Chromobox homolog 3a (HP1 gamma homolog, Drosophila) (cbx3a) in Danio rerio [F1QNF2]

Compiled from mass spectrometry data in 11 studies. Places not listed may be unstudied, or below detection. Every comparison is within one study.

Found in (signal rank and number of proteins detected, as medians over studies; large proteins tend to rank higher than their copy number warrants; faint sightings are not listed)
endothelial cells	no. 99 of 2000 (1 study)
embryo	no. 580 of 1500 (3 studies, 190 to 730)
larva	no. 650 of 1300 (1 study)
testis	no. 700 of 1100 (1 study)
larval trunk	no. 1700 of 5700 (1 study)
eye	no. 1400 of 2700 (1 study)
atrium	no. 2000 of 5300 (1 study)
ventricle	no. 2300 of 5000 (1 study)
liver	no. 2400 of 5200 (1 study)
PAC2 cells	no. 3100 of 6400 (1 study)